Title: Neurospora crassa NCU02538 Coatomer subunit zeta

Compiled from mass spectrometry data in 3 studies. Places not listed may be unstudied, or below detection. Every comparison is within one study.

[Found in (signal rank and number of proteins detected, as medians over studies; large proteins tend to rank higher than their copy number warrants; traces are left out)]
* cultured cells	#1200 of 3200 (2 studies, 960 to 1400)
* conidia	#1900 of 3600 (1 study)
* mycelium	#2000 of 3600 (1 study)